## Calcium-activated chloride channel regulator 1 (Clca1), Mus musculus

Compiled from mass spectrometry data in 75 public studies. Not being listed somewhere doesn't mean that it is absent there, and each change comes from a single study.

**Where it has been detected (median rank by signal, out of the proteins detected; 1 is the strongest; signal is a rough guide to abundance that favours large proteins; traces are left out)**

* colonic mucus [#1 of 1500 (1 study)]
* colon epithelial cells [#35 of 5800 (4 studies, 17 to 65)]
* distal colon [#42 of 6000 (1 study)]
* colon [#42 of 3300 (12 studies, middle half 20 to 380)]
* feces (microbial community with Mus musculus) [#18 of 500 (4 studies, 3 to 31)]
* cecal contents (microbial community with Mus musculus) [#35 of 1800 (1 study)]
* colon epithelium (Mus musculus with Citrobacter rodentium) [#73 of 6300 (1 study)]
* colon enterocytes [#44 of 1500 (1 study)]
* colon absorptive progenitor cells [#47 of 1600 (1 study)]
* alveolar type 2 cells [#72 of 3700 (1 study)]
* feces (Mus musculus with microbial community) [#23 of 170 (1 study)]
* proximal colon [#140 of 5900 (1 study)]
* intestine [#220 of 6000 (4 studies, 120 to 730)]
* colon secretory progenitor cells [#98 of 1100 (1 study)]
* intestinal crypts [#190 of 3800 (2 studies, 44 to 330)]
* feces [#74 of 560 (2 studies, 19 to 130)]
* small intestine [#250 of 5200 (3 studies, 190 to 710)]
* large intestine [#300 of 7300 (1 study)]
* jejunum [#240 of 4500 (4 studies, 130 to 2000)]
* cecum [#240 of 4200 (1 study)]
* colon (Mus musculus with Citrobacter rodentium) [#270 of 4700 (1 study)]
* bronchoalveolar lavage fluid [#140 of 1100 (3 studies, 4 to 250)]
* ileum [#190 of 1600 (3 studies, 170 to 360)]
* intestinal epithelial cells [#420 of 7300 (1 study)]
* colon crypt stem cells [#240 of 1600 (1 study)]
* small intestine epithelium [#420 of 4200 (2 studies, 150 to 680)]
* ileum (Mus musculus with Schistosoma mansoni) [#240 of 1100 (1 study)]
* gastric epithelial cells [#600 of 4400 (1 study)]
* urine [#400 of 1300 (2 studies, 94 to 710)]
* intestinal juice [#220 of 360 (1 study)]
* colon tuft cells [#370 of 830 (1 study)]
* Paneth cells (Mus musculus with Salmonella enterica) [#1300 of 4600 (1 study)]
* intestinal organoids [#1400 of 4600 (3 studies, 520 to 3000)]
* Paneth cells [#1600 of 4600 (1 study)]
* saliva [#1500 of 2200 (1 study)]
* blood plasma [#1600 of 2400 (1 study)]
* stomach [#2900 of 7400 (2 studies, 2600 to 3300)]
* lung [#3300 of 8200 (2 studies, 1800 to 4800)]
* pancreatic cancer organoids [#3100 of 5100 (1 study)]
* spleen [#4000 of 6600 (2 studies, 2200 to 5800)]
* liver [#4000 of 6200 (2 studies, 2600 to 5500)]

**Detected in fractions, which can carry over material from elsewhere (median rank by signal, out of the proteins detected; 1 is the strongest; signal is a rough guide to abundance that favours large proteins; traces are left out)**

* bronchoalveolar lavage fluid, extracellular vesicles [#1 of 220 (1 study)]
* feces, extracellular proteins (Mus musculus with microbial community) [#9 of 370 (1 study)]
* 8661 pancreatic cancer cells, culture medium [#70 of 2600 (1 study)]
* small intestine, extracellular vesicles [#41 of 900 (1 study)]
* prostate organoids, culture medium [#24 of 310 (1 study)]
* lung, extracellular vesicles [#110 of 3600 (1 study)]
* intestine, integral membranes [#280 of 1900 (1 study)]
* intestinal organoids, mitochondria [#600 of 2700 (1 study)]

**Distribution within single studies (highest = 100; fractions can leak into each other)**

* large intestine 100, small intestine 32, stomach 7

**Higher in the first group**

* trametinib plus nintedanib (7 days) vs untreated [secreted proteins in concentrated culture supernatant of mouse 9091 pancreatic cancer cells]: quantified only in 9091 day 7 (n=3)
* C. rodentium-attached vs non-attached cells, wild-type infection at 6 dpi [EpCAM+ colonic epithelial cells sorted from distal colon of C57BL/6 mice]: 3x (n=3)
* C. rodentium-attached vs non-attached cells, CRM12 infection at 6 dpi [EpCAM+ colonic epithelial cells sorted from distal colon of C57BL/6 mice]: 2.7x (n=3)
* 2'-fucosyllactose supplementation vs none, both on a high-fat diet [faeces of mice]: 1.8x (n=9)
* Schistosoma mansoni infection (7 weeks) vs uninfected [paraffin-embedded ileum of female C57BL/6 mice]: 11x (n=3)
* 7 weeks vs 5 weeks after Schistosoma mansoni infection [paraffin-embedded ileum of female C57BL/6 mice]: 5.2x (n=3)
* differentiated enterocyte-like state (Wnt inhibition with IWP-2) vs crypt-like state (Wnt stimulation with CHIR99021) [mini-gut organoids grown from mouse Lgr5+ intestinal stem cells in Matrigel]: 36x (n=3)
* differentiated (Wnt inhibition, IWP-2) vs crypt-like (Wnt stimulation, CHIR99021) [mini-gut organoids grown in Matrigel from mouse Lgr5+ intestinal stem cells]: 35x (n=3)

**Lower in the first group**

* germ-free vs conventional microbiota [cecum of adult female C57BL/6J mice]: 1.7x (n=7)
* DSS-induced colitis vs healthy control [colon of adult C57BL/6 mice]: 2.5x (n=2)
* DSS colitis day 10 vs healthy [decellularized extracellular matrix of colon from mice]: 22x (n=5)
* Citrobacter rodentium infection (14 days) vs uninfected, in epithelial Dhps-deleted mice [isolated colonic epithelial cells of mice]: 6.7x (n=3)
* epithelial Dhps deletion vs floxed control, both infected with Citrobacter rodentium [isolated colonic epithelial cells of mice]: 2.5x (n=3)
* wild-type C. rodentium-attached cells (6 dpi) vs uninfected [EpCAM+ colonic epithelial cells sorted from distal colon of C57BL/6 mice]: 2x (n=3)
* CRM12 C. rodentium-attached cells (6 dpi) vs uninfected [EpCAM+ colonic epithelial cells sorted from distal colon of C57BL/6 mice]: 1.8x (n=3)
* wild-type Citrobacter rodentium infection vs uninfected [intestinal epithelial cells isolated from the colon of mice]: 4.4x (n=2)

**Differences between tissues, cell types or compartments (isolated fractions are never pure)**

* secretory progenitors and deep crypt secretory cells vs stem cells [Mus musculus]: 2.3x higher (n=3)
* tuft cells vs secretory progenitors and deep crypt secretory cells [Mus musculus]: 4.4x lower (n=3)
* cTECs vs mTECs [Mus musculus]: 2.6x lower (n=3)
* distal vs proximal colon epithelium [Mus musculus]: 4.1x higher (n=4)
* Lgr5-high cells vs Lgr5-low cells [Mus musculus]: 2x lower (n=12)
* epithelial cell-enriched fraction vs whole jejunum tissue [Mus musculus]: 1.7x higher (n=9)